Plasmodium falciparum PF3D7_1215100, SUN domain-containing protein, putative

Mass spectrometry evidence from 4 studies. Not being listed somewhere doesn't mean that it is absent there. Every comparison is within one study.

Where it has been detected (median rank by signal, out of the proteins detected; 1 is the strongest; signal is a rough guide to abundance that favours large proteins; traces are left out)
- gametocytes: #1000 of 4300 (1 study)
- cultured cells: #1600 of 3800 (2 studies)
- asexual blood stage (Plasmodium falciparum with Homo sapiens): #3500 of 5900 (1 study)

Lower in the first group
- GD1 knockout vs wild type, day 3, in Plasmodium falciparum gametocytes in cultured human red blood cells: 2.5-fold (n=5)
- GD1 knockout vs wild type, day 5, in Plasmodium falciparum gametocytes in cultured human red blood cells: 4.2-fold (n=5)

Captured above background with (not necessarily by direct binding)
- rapalog-induced miniTurbo recruitment to PfVAP vs no rapalog, in streptavidin pull-downs from Plasmodium falciparum 3D7 blood-stage parasites expressing 2xFKBP-PfVAP and FRB-miniTurbo: 4.2-fold (n=3)